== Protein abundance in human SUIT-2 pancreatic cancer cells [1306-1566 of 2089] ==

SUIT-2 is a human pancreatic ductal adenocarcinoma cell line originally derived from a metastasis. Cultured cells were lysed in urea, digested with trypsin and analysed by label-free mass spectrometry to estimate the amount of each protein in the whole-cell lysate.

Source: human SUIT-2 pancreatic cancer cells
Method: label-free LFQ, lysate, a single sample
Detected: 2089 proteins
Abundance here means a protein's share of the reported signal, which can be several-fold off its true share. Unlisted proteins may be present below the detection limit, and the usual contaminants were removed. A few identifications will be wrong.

1306. mRNA export factor RAE1 (RAE1) [P78406] — 50 ppm
1307. Cytoskeleton-associated protein 4 (CKAP4) [Q07065] — 50 ppm
1308. Glycine cleavage system H protein, mitochondrial (GCSH) [P23434] — 50 ppm
1309. PEST proteolytic signal-containing nuclear protein (PCNP) [Q8WW12] — 49 ppm
1310. Golgi resident protein GCP60 (ACBD3) [Q9H3P7] — 49 ppm
1311. Secretory carrier-associated membrane protein 3 (SCAMP3) [O14828] — 49 ppm
1312. Reticulocalbin-2 (RCN2) [Q14257] — 49 ppm
1313. Condensin complex subunit 3 (NCAPG) [Q9BPX3] — 49 ppm
1314. Replication factor C subunit 4 (RFC4) [P35249] — 49 ppm
1315. Metaxin-2 (MTX2) [O75431] — 49 ppm
1316. Serine palmitoyltransferase 1 (SPTLC1) [O15269] — 49 ppm
1317. DNA mismatch repair protein Msh6 (MSH6) [P52701] — 49 ppm
1318. Cell division cycle 5-like protein (CDC5L) [Q99459] — 49 ppm
1319. V-type proton ATPase subunit C 1 (ATP6V1C1) [P21283] — 49 ppm
1320. Rho-associated protein kinase 2 (ROCK2) [O75116] — 49 ppm
1321. TIP41-like protein (TIPRL) [O75663] — 49 ppm
1322. U4/U6.U5 tri-snRNP-associated protein 1 (SART1) [O43290] — 49 ppm
1323. Protein lin-7 homolog C (LIN7C/LIN7A/LIN7B) [Q9NUP9] — 49 ppm
1324. SWI/SNF-related matrix-associated actin-dependent regulator of chromatin subfamily A member 5 (SMARCA5) [O60264] — 49 ppm
1325. Inositol monophosphatase 1 (IMPA1) [P29218] — 48 ppm
1326. Heat shock 70 kDa protein 12A (HSPA12A) [O43301] — 48 ppm
1327. Persulfide dioxygenase ETHE1, mitochondrial (ETHE1) [O95571] — 48 ppm
1328. Guanine nucleotide-binding protein G(I)/G(S)/G(O) subunit gamma-5 (GNG5) [P63218] — 48 ppm
1329. Leukocyte surface antigen CD47 (CD47) [Q08722] — 48 ppm
1330. 2',3'-cyclic-nucleotide 3'-phosphodiesterase (CNP) [P09543] — 48 ppm
1331. Beta-adrenergic receptor kinase 1 (GRK2/GRK3) [P25098] — 48 ppm
1332. Adenylate kinase isoenzyme 1 (AK1/AK5) [P00568] — 48 ppm
1333. Double-strand break repair protein MRE11 (MRE11) [P49959] — 48 ppm
1334. Eukaryotic initiation factor 4A-II (EIF4A2) [Q14240] — 48 ppm
1335. Exportin-7 (XPO7/RANBP17) [Q9UIA9] — 48 ppm
1336. Replication factor C subunit 2 (RFC2) [P35250] — 48 ppm
1337. Coiled-coil domain-containing protein 124 (CCDC124) [Q96CT7] — 48 ppm
1338. Nucleobindin-2 (NUCB2) [P80303] — 48 ppm
1339. Twinfilin-2 (TWF2/TLR9) [Q6IBS0] — 47 ppm
1340. m7GpppX diphosphatase (DCPS) [Q96C86] — 47 ppm
1341. 26S proteasome non-ATPase regulatory subunit 10 (PSMD10) [O75832] — 47 ppm
1342. Pyridoxal phosphate homeostasis protein (PLPBP) [O94903] — 47 ppm
1343. Glutathione S-transferase kappa 1 (GSTK1) [Q9Y2Q3] — 47 ppm
1344. Splicing factor 3B subunit 6 (SF3B6) [Q9Y3B4] — 47 ppm
1345. NADH dehydrogenase [ubiquinone] iron-sulfur protein 2, mitochondrial (NDUFS2) [O75306] — 47 ppm
1346. Ribosome biogenesis protein BOP1 (BOP1) [Q14137] — 47 ppm
1347. Ubiquitin-conjugating enzyme E2 variant 2 (UBE2V2) [Q15819] — 47 ppm
1348. E3 ubiquitin-protein ligase RBX1 (RBX1) [P62877] — 47 ppm
1349. Fermitin family homolog 2 (FERMT2) [Q96AC1] — 47 ppm
1350. NADH dehydrogenase [ubiquinone] flavoprotein 2, mitochondrial (NDUFV2) [P19404] — 46 ppm
1351. Protein BUD31 homolog (BUD31) [P41223] — 46 ppm
1352. Serine/threonine-protein phosphatase PP1-beta catalytic subunit (PPP1CB) [P62140] — 46 ppm
1353. Kinesin-like protein KIF11 (KIF11) [P52732] — 46 ppm
1354. Peptidyl-prolyl cis-trans isomerase FKBP2 (FKBP2) [P26885] — 46 ppm
1355. CCR4-NOT transcription complex subunit 1 (CNOT1) [A5YKK6] — 46 ppm
1356. Vesicle-trafficking protein SEC22b (SEC22B) [O75396] — 46 ppm
1357. Unconventional myosin-VI (MYO6) [Q9UM54] — 46 ppm
1358. Choline-phosphate cytidylyltransferase A (PCYT1A/PCYT1B) [P49585] — 46 ppm
1359. Serine/arginine-rich splicing factor 10 (SRSF10/SRSF12) [O75494] — 46 ppm
1360. Double-stranded RNA-specific adenosine deaminase (ADAR) [P55265] — 46 ppm
1361. Superkiller complex protein 8 (SKIC8) [Q9GZS3] — 46 ppm
1362. Porphobilinogen deaminase (HMBS) [P08397] — 46 ppm
1363. 26S proteasome non-ATPase regulatory subunit 9 (PSMD9) [O00233] — 45 ppm
1364. Hydroxysteroid dehydrogenase-like protein 2 (HSDL2) [Q6YN16] — 45 ppm
1365. Flotillin-2 (FLOT2) [Q14254] — 45 ppm
1366. Ribosome production factor 2 homolog (RPF2) [Q9H7B2] — 45 ppm
1367. Transducin beta-like protein 3 (TBL3) [Q12788] — 45 ppm
1368. Cofilin-2 (CFL2) [Q9Y281] — 45 ppm
1369. Translocator protein (TSPO) [P30536] — 45 ppm
1370. U6 snRNA-associated Sm-like protein LSm2 (LSM2) [Q9Y333] — 45 ppm
1371. Large proline-rich protein BAG6 (BAG6) [P46379] — 45 ppm
1372. 2-iminobutanoate/2-iminopropanoate deaminase (RIDA) [P52758] — 45 ppm
1373. 5'-AMP-activated protein kinase subunit gamma-1 (PRKAG1/PRKAG2) [P54619] — 45 ppm
1374. Serine/arginine repetitive matrix protein 1 (SRRM1) [Q8IYB3] — 45 ppm
1375. Ribosomal RNA processing protein 1 homolog B (RRP1B) [Q14684] — 45 ppm
1376. Large ribosomal subunit protein uL1m (MRPL1) [Q9BYD6] — 44 ppm
1377. ATP synthase F(0) complex subunit f, mitochondrial (ATP5MF) [P56134] — 44 ppm
1378. CD2-associated protein (CD2AP) [Q9Y5K6] — 44 ppm
1379. U6 snRNA-associated Sm-like protein LSm6 (LSM6) [P62312] — 44 ppm
1380. Replication protein A 32 kDa subunit (RPA2) [P15927] — 44 ppm
1381. Gem-associated protein 5 (GEMIN5) [Q8TEQ6] — 44 ppm
1382. Transcription factor BTF3 homolog 4 (BTF3L4) [Q96K17] — 44 ppm
1383. Cullin-1 (CUL1) [Q13616] — 44 ppm
1384. Thioredoxin-related transmembrane protein 1 (TMX1) [Q9H3N1] — 44 ppm
1385. ADP-ribosylation factor-like protein 8B (ARL8B) [Q9NVJ2] — 44 ppm
1386. Lymphokine-activated killer T-cell-originated protein kinase (PBK) [Q96KB5] — 44 ppm
1387. BOS complex subunit NOMO2 (NOMO2/NOMO3) [Q5JPE7] — 44 ppm
1388. Clathrin interactor 1 (CLINT1) [Q14677] — 44 ppm
1389. Disintegrin and metalloproteinase domain-containing protein 9 (ADAM9) [Q13443] — 44 ppm
1390. Exosome complex exonuclease RRP44 (DIS3) [Q9Y2L1] — 44 ppm
1391. Ribonucleoprotein PTB-binding 1 (RAVER1) [Q8IY67] — 44 ppm
1392. Endoplasmic reticulum aminopeptidase 1 (ERAP1) [Q9NZ08] — 43 ppm
1393. Tubulin gamma-1 chain (TUBG1/TUBG2) [P23258] — 43 ppm
1394. Golgi membrane protein 1 (GOLM1) [Q8NBJ4] — 43 ppm
1395. Serine/threonine-protein phosphatase 6 catalytic subunit (PPP6C) [O00743] — 43 ppm
1396. Pre-mRNA-splicing factor SPF27 (BCAS2) [O75934] — 43 ppm
1397. Serine/arginine-rich splicing factor 5 (SRSF5) [Q13243] — 43 ppm
1398. Copper transport protein ATOX1 (ATOX1) [O00244] — 43 ppm
1399. Golgi apparatus protein 1 (GLG1) [Q92896] — 43 ppm
1400. FAS-associated factor 2 (FAF2) [Q96CS3] — 43 ppm
1401. Charged multivesicular body protein 5 (CHMP5) [Q9NZZ3] — 43 ppm
1402. NADH dehydrogenase [ubiquinone] 1 alpha subcomplex subunit 8 (NDUFA8) [P51970] — 43 ppm
1403. Sec1 family domain-containing protein 1 (SCFD1) [Q8WVM8] — 43 ppm
1404. ADP-ribosylation factor-like protein 1 (ARL1) [P40616] — 43 ppm
1405. HIG1 domain family member 1A, mitochondrial (HIGD1A) [Q9Y241] — 42 ppm
1406. Ubiquitin-conjugating enzyme E2 C (UBE2C) [O00762] — 42 ppm
1407. Isochorismatase domain-containing protein 1 (ISOC1) [Q96CN7] — 42 ppm
1408. Transcriptional activator protein Pur-alpha (PURA) [Q00577] — 42 ppm
1409. Ubiquitin-fold modifier 1 (UFM1) [P61960] — 42 ppm
1410. Coiled-coil-helix-coiled-coil-helix domain-containing protein 2 (CHCHD2/CHCHD2P9) [Q9Y6H1] — 42 ppm
1411. Protein SON (SON) [P18583] — 42 ppm
1412. Peptidyl-prolyl cis-trans isomerase FKBP10 (FKBP10) [Q96AY3] — 42 ppm
1413. Fructose-bisphosphate aldolase C (ALDOC) [P09972] — 42 ppm
1414. Uroporphyrinogen decarboxylase (UROD) [P06132] — 42 ppm
1415. Guanine nucleotide-binding protein G(I)/G(S)/G(O) subunit gamma-12 (GNG12) [Q9UBI6] — 42 ppm
1416. Dynactin subunit 3 (DCTN3) [O75935] — 42 ppm
1417. NADH-cytochrome b5 reductase 3 (CYB5R3) [P00387] — 42 ppm
1418. NADH dehydrogenase [ubiquinone] 1 alpha subcomplex subunit 9, mitochondrial (NDUFA9) [Q16795] — 42 ppm
1419. Importin subunit alpha-4 (KPNA3) [O00505] — 42 ppm
1420. Synaptophysin-like protein 1 (SYPL1) [Q16563] — 41 ppm
1421. Metallothionein-1E (MT1E/MT1M/MT1L/…) [P04732] — 41 ppm
1422. Protein ZNRD2 (ZNRD2) [O60232] — 41 ppm
1423. U4/U6 small nuclear ribonucleoprotein Prp4 (PRPF4) [O43172] — 41 ppm
1424. Non-histone chromosomal protein HMG-14 (HMGN1) [P05114] — 41 ppm
1425. Phospholipase A-2-activating protein (PLAA) [Q9Y263] — 41 ppm
1426. Mitochondrial import receptor subunit TOM5 homolog (TOMM5) [Q8N4H5] — 41 ppm
1427. Pre-mRNA-processing factor 6 (PRPF6) [O94906] — 41 ppm
1428. Mitochondrial dicarboxylate carrier (SLC25A10) [Q9UBX3] — 41 ppm
1429. AP-1 complex subunit mu-1 (AP1M1) [Q9BXS5] — 41 ppm
1430. Enhancer of mRNA-decapping protein 4 (EDC4) [Q6P2E9] — 41 ppm
1431. Nuclear pore complex protein Nup133 (NUP133) [Q8WUM0] — 41 ppm
1432. WD repeat-containing protein 36 (WDR36) [Q8NI36] — 41 ppm
1433. FMR1-interacting protein NUFIP2 (NUFIP2) [Q7Z417] — 41 ppm
1434. Pescadillo homolog (PES1) [O00541] — 41 ppm
1435. Pirin (PIR) [O00625] — 41 ppm
1436. Cysteine--tRNA ligase, cytoplasmic (CARS1) [P49589] — 40 ppm
1437. Apoptosis regulator BAX (BAX) [Q07812] — 40 ppm
1438. Transmembrane 9 superfamily member 2 (TM9SF2) [Q99805] — 40 ppm
1439. Holocytochrome c-type synthase (HCCS) [P53701] — 40 ppm
1440. Four and a half LIM domains protein 1 (FHL1) [Q13642] — 40 ppm
1441. Ethylmalonyl-CoA decarboxylase (ECHDC1) [Q9NTX5] — 40 ppm
1442. Notchless protein homolog 1 (NLE1) [Q9NVX2] — 40 ppm
1443. Signal recognition particle receptor subunit alpha (SRPRA) [P08240] — 40 ppm
1444. NADH dehydrogenase [ubiquinone] iron-sulfur protein 8, mitochondrial (NDUFS8) [O00217] — 40 ppm
1445. Pigment epithelium-derived factor (SERPINF1) [P36955] — 40 ppm
1446. Replication protein A 14 kDa subunit (RPA3) [P35244] — 40 ppm
1447. Mitochondrial import inner membrane translocase subunit Tim9 (TIMM9) [Q9Y5J7] — 40 ppm
1448. Zinc phosphodiesterase ELAC protein 2 (ELAC2) [Q9BQ52] — 40 ppm
1449. H/ACA ribonucleoprotein complex subunit 2 (NHP2) [Q9NX24] — 40 ppm
1450. tRNA methyltransferase 10 homolog C (TRMT10C) [Q7L0Y3] — 39 ppm
1451. Sodium/potassium-transporting ATPase subunit beta-1 (ATP1B1) [P05026] — 39 ppm
1452. Signal recognition particle receptor subunit beta (SRPRB) [Q9Y5M8] — 39 ppm
1453. RNA polymerase II-associated protein 3 (RPAP3) [Q9H6T3] — 39 ppm
1454. Serine/threonine-protein kinase VRK1 (VRK1) [Q99986] — 39 ppm
1455. AP-1 complex subunit beta-1 (AP1B1) [Q10567] — 39 ppm
1456. Endoribonuclease LACTB2 (LACTB2) [Q53H82] — 39 ppm
1457. Caspase-8 (CASP8) [Q14790] — 39 ppm
1458. Prostaglandin E synthase 2 (PTGES2) [Q9H7Z7] — 39 ppm
1459. DnaJ homolog subfamily A member 3, mitochondrial (DNAJA3) [Q96EY1] — 39 ppm
1460. GTP-binding protein Rheb (RHEB) [Q15382] — 39 ppm
1461. Small ribosomal subunit protein mS22 (MRPS22) [P82650] — 39 ppm
1462. Endophilin-B1 (SH3GLB1) [Q9Y371] — 38 ppm
1463. B-cell lymphoma/leukemia 10 (BCL10) [O95999] — 38 ppm
1464. Mitotic spindle assembly checkpoint protein MAD2A (MAD2L1) [Q13257] — 38 ppm
1465. Spliceosome-associated protein CWC15 homolog (CWC15) [Q9P013] — 38 ppm
1466. Cell growth-regulating nucleolar protein (LYAR) [Q9NX58] — 38 ppm
1467. SEC23-interacting protein (SEC23IP) [Q9Y6Y8] — 38 ppm
1468. AP-3 complex subunit beta-1 (AP3B1/AP3B2) [O00203] — 38 ppm
1469. Ras-related protein R-Ras (RRAS) [P10301] — 38 ppm
1470. Exosome complex component RRP4 (EXOSC2) [Q13868] — 38 ppm
1471. Mitochondrial import inner membrane translocase subunit Tim8 B (TIMM8B) [Q9Y5J9] — 38 ppm
1472. MMS19 nucleotide excision repair protein homolog (MMS19) [Q96T76] — 38 ppm
1473. Lipoma-preferred partner (LPP) [Q93052] — 38 ppm
1474. Protein phosphatase inhibitor 2 (PPP1R2/PPP1R2B) [P41236] — 38 ppm
1475. MICOS complex subunit MIC13 (MICOS13) [Q5XKP0] — 38 ppm
1476. Long-chain-fatty-acid--CoA ligase 4 (ACSL4) [O60488] — 37 ppm
1477. WD repeat-containing protein 18 (WDR18) [Q9BV38] — 37 ppm
1478. Enolase-phosphatase E1 (ENOPH1) [Q9UHY7] — 37 ppm
1479. Polyglutamine-binding protein 1 (PQBP1) [O60828] — 37 ppm
1480. Ubiquitin recognition factor in ER-associated degradation protein 1 (UFD1) [Q92890] — 37 ppm
1481. L-aminoadipate-semialdehyde dehydrogenase-phosphopantetheinyl transferase (AASDHPPT) [Q9NRN7] — 37 ppm
1482. IST1 homolog (IST1) [P53990] — 37 ppm
1483. Elongation factor Ts, mitochondrial (TSFM) [P43897] — 37 ppm
1484. Protein transport protein Sec61 subunit beta (SEC61B) [P60468] — 37 ppm
1485. Translin-associated protein X (TSNAX) [Q99598] — 37 ppm
1486. Solute carrier family 2, facilitated glucose transporter member 1 (SLC2A1) [P11166] — 37 ppm
1487. Protein FAM107B (FAM107B) [Q9H098] — 37 ppm
1488. TIR domain-containing adapter molecule 2 (TICAM2/TMED7) [Q86XR7] — 37 ppm
1489. NADH dehydrogenase [ubiquinone] iron-sulfur protein 5 (NDUFS5) [O43920] — 37 ppm
1490. Protein phosphatase 1 regulatory subunit 7 (PPP1R7) [Q15435] — 37 ppm
1491. N-terminal Xaa-Pro-Lys N-methyltransferase 1 (NTMT1) [Q9BV86] — 37 ppm
1492. Hepatoma-derived growth factor-related protein 2 (HDGFL2) [Q7Z4V5] — 37 ppm
1493. Alpha-endosulfine (ENSA) [O43768] — 37 ppm
1494. Protein enabled homolog (ENAH/EVL) [Q8N8S7] — 37 ppm
1495. 5-hydroxymethyl-dUMP N-hydrolase (DNPH1) [O43598] — 37 ppm
1496. Glucosamine 6-phosphate N-acetyltransferase (GNPNAT1) [Q96EK6] — 37 ppm
1497. Aldo-keto reductase family 1 member C3 (AKR1C3) [P42330] — 37 ppm
1498. Ubiquitin-associated and SH3 domain-containing protein B (UBASH3B) [Q8TF42] — 36 ppm
1499. Peptidyl-prolyl cis-trans isomerase E (PPIE) [Q9UNP9] — 36 ppm
1500. WD40 repeat-containing protein SMU1 (SMU1) [Q2TAY7] — 36 ppm
1501. Protein farnesyltransferase/geranylgeranyltransferase type-1 subunit alpha (FNTA) [P49354] — 36 ppm
1502. U6 snRNA-associated Sm-like protein LSm4 (LSM4) [Q9Y4Z0] — 36 ppm
1503. Serine/threonine-protein kinase MRCK alpha (CDC42BPA) [Q5VT25] — 36 ppm
1504. Probable cytosolic iron-sulfur protein assembly protein CIAO1 (CIAO1) [O76071] — 36 ppm
1505. Serpin B9 (SERPINB9) [P50453] — 36 ppm
1506. Luc7-like protein 3 (LUC7L3) [O95232] — 36 ppm
1507. Urokinase-type plasminogen activator (PLAU) [P00749] — 36 ppm
1508. Microtubule-associated protein 1B (MAP1B) [P46821] — 36 ppm
1509. Zinc finger protein ZPR1 (ZPR1) [O75312] — 36 ppm
1510. LIM and senescent cell antigen-like-containing domain protein 1 (LIMS1/LIMS3) [P48059] — 36 ppm
1511. GTP:AMP phosphotransferase AK3, mitochondrial (AK3) [Q9UIJ7] — 36 ppm
1512. Sodium-coupled neutral amino acid symporter 2 (SLC38A2) [Q96QD8] — 36 ppm
1513. Protein PRRC1 (PRRC1) [Q96M27] — 36 ppm
1514. Vesicle-associated membrane protein-associated protein A (VAPA) [Q9P0L0] — 36 ppm
1515. Heme-binding protein 2 (HEBP2) [Q9Y5Z4] — 36 ppm
1516. OCIA domain-containing protein 1 (OCIAD1) [Q9NX40] — 36 ppm
1517. Spliceosome associated factor 3, U4/U6 recycling protein (SART3) [Q15020] — 35 ppm
1518. Ubiquitin-like-conjugating enzyme ATG3 (ATG3) [Q9NT62] — 35 ppm
1519. CAP-Gly domain-containing linker protein 1 (CLIP1) [P30622] — 35 ppm
1520. GTPase KRas (KRAS) [P01116] — 35 ppm
1521. NAD-dependent malic enzyme, mitochondrial (ME2) [P23368] — 35 ppm
1522. Fumarylacetoacetase (FAH) [P16930] — 35 ppm
1523. Complex I assembly factor ACAD9, mitochondrial (ACAD9) [Q9H845] — 35 ppm
1524. Malignant T-cell-amplified sequence 1 (MCTS1) [Q9ULC4] — 35 ppm
1525. Alpha-taxilin (TXLNA) [P40222] — 35 ppm
1526. Probable ATP-dependent RNA helicase DDX27 (DDX27) [Q96GQ7] — 35 ppm
1527. Nuclear pore complex protein Nup98-Nup96 (NUP98) [P52948] — 35 ppm
1528. Protein LYRIC (MTDH) [Q86UE4] — 35 ppm
1529. Small ribosomal subunit protein mS29 (DAP3) [P51398] — 35 ppm
1530. Mitochondrial intermediate peptidase (MIPEP) [Q99797] — 35 ppm
1531. Thyroid receptor-interacting protein 6 (TRIP6) [Q15654] — 35 ppm
1532. DNA-directed RNA polymerases I and III subunit RPAC1 (POLR1C) [O15160] — 35 ppm
1533. Pinin (PNN) [Q9H307] — 34 ppm
1534. Transformer-2 protein homolog alpha (TRA2A) [Q13595] — 34 ppm
1535. NADH dehydrogenase [ubiquinone] 1 beta subcomplex subunit 10 (NDUFB10) [O96000] — 34 ppm
1536. Pyridoxine-5'-phosphate oxidase (PNPO) [Q9NVS9] — 34 ppm
1537. Anillin (ANLN) [Q9NQW6] — 34 ppm
1538. Mitochondrial carrier homolog 2 (MTCH2) [Q9Y6C9] — 34 ppm
1539. H/ACA ribonucleoprotein complex subunit 1 (GAR1) [Q9NY12] — 34 ppm
1540. Zinc finger CCCH domain-containing protein 15 (ZC3H15) [Q8WU90] — 34 ppm
1541. Tight junction protein 2 (TJP2) [Q9UDY2] — 34 ppm
1542. Chromobox protein homolog 1 (CBX1) [P83916] — 34 ppm
1543. DNA-directed RNA polymerases I, II, and III subunit RPABC1 (POLR2E) [P19388] — 34 ppm
1544. Scaffold protein ILK (ILK) [Q13418] — 34 ppm
1545. Retinoic acid-induced protein 3 (GPRC5A) [Q8NFJ5] — 34 ppm
1546. Translocon-associated protein subunit alpha (SSR1) [P43307] — 34 ppm
1547. Nuclear factor NF-kappa-B p100 subunit (NFKB2) [Q00653] — 34 ppm
1548. Extended synaptotagmin-2 (ESYT2) [A0FGR8] — 34 ppm
1549. AP-2 complex subunit mu (AP2M1) [Q96CW1] — 33 ppm
1550. Hsp70-binding protein 1 (HSPBP1) [Q9NZL4] — 33 ppm
1551. Probable ATP-dependent RNA helicase DDX47 (DDX47) [Q9H0S4] — 33 ppm
1552. Ras-related protein Rab-35 (RAB35) [Q15286] — 33 ppm
1553. Ribosome biogenesis protein BMS1 homolog (BMS1) [Q14692] — 33 ppm
1554. RNA-binding protein with serine-rich domain 1 (RNPS1) [Q15287] — 33 ppm
1555. Importin subunit alpha-5 (KPNA1) [P52294] — 33 ppm
1556. Nuclear pore glycoprotein p62 (NUP62) [P37198] — 33 ppm
1557. Very-long-chain 3-oxoacyl-CoA reductase (HSD17B12) [Q53GQ0] — 33 ppm
1558. Ribosomal protein S6 kinase alpha-3 (RPS6KA3/RPS6KA6/MASTL/…) [P51812] — 33 ppm
1559. Astrocytic phosphoprotein PEA-15 (PEA15) [Q15121] — 33 ppm
1560. Ubiquitin carboxyl-terminal hydrolase 10 (USP10) [Q14694] — 33 ppm
1561. RNA-binding protein 25 (RBM25) [P49756] — 33 ppm
1562. YTH domain-containing family protein 2 (YTHDF2) [Q9Y5A9] — 33 ppm
1563. Caspase-3 (CASP3) [P42574] — 32 ppm
1564. Endophilin-B2 (SH3GLB2) [Q9NR46] — 32 ppm
1565. Splicing factor 3A subunit 2 (SF3A2) [Q15428] — 32 ppm
1566. Dual specificity mitogen-activated protein kinase kinase 2 (MAP2K2) [P36507] — 32 ppm